# Homo sapiens TEAD2, Transcriptional enhancer factor TEF-4

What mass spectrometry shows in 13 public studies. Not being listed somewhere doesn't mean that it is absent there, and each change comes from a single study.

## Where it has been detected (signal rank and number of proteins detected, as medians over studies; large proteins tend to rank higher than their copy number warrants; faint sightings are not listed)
* induced pluripotent stem cells — no. 3900 of 7900 (2 studies, 3200 to 4700)

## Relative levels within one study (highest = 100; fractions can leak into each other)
* bone cancer cell lines 100, ovary cancer cell lines 96, thyroid cancer cells 92, biliary tract cancer cell lines 92, down to haematopoietic and lymphoid cancer cell lines 15
* HCC1187 cells 100, HCC70 cells 75, HCC1569 cells 73, HCC1954 cells 61, down to SK-BR-3 cells 38
* fractions of neural stem cells: nucleus 100, whole 32, cytosol 15

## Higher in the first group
* H9 human embryonic stem cells differentiating into induced neurons by NGN2 induction | day 1 vs day 0 of neuronal differentiation | 1.4-fold (n=2)
* H9 human embryonic stem cells differentiating into induced neurons by NGN2 induction | day 2 vs day 0 of neuronal differentiation | 1.4-fold (n=2)
* H9 human embryonic stem cells differentiating into induced neurons by NGN2 induction | day 4 vs day 0 of neuronal differentiation | 1.4-fold (n=2)
* human induced pluripotent stem cells differentiated into keratinocytes in culture | passage 0 vs day 17 of differentiation | 2.9-fold (n=5)
* human pluripotent stem cells differentiating into cerebral organoids | 4 days vs 0 min of differentiation | 1.5-fold (n=4)

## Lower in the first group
* proliferative early-passage human IMR90 lung fibroblasts | Inflachromene (5 days) vs untreated | 3.5-fold (n=3)
* proliferative early-passage human IMR90 lung fibroblasts | DMAG-17 (3 days) vs untreated | 6.8-fold (n=3)
* proliferative early-passage human IMR90 lung fibroblasts | serum starvation (0.01% FBS, 1 day) vs complete medium | 3.1-fold (n=3)
* human iPSC-derived cells carrying doxycycline-inducible NGN2, cultured feeder-free | day 7 of neuronal induction vs undifferentiated iPSCs | quantified only in iPSC (n=3)
* human iPSC-derived cells carrying doxycycline-inducible NGN2, cultured feeder-free | day 14 of neuronal induction vs undifferentiated iPSCs | quantified only in iPSC (n=3)
* human induced pluripotent stem cells differentiated into keratinocytes in culture | day 17 of differentiation vs day 0 | 6.2-fold (n=5)

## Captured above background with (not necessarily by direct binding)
* endogenous immunopurifications from human HEK293A cells | YAP1 antibody IP in parental cells vs YAP1 antibody IP in YAP1 knockout cells | quantified only in YAP1 IP (n=3)

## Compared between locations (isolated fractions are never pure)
* human neural stem cells | nucleus vs whole cell input | 3.1-fold higher (n=4)
* human neural stem cells | nucleus vs cytosol | 6.7-fold higher (n=4)

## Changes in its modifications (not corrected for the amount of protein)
* K118 acetylation (Q15562): human HAP1 cells | HDAC3 knockout with catalytically inactive HDAC3 vs wild type | 1.7-fold higher (n=3)
* S260 phosphorylation (Q15562): human MCF7 breast cancer cells | long-term estrogen-deprived (LTED) vs parental, both serum-starved and unstimulated | 3.2-fold lower (n=3)
* S260 phosphorylation (Q15562): human MCF7 breast cancer cells | long-term estrogen-deprived (LTED) cells in their own estrogen-free medium vs parental cells in normal medium | 5.4-fold lower (n=3)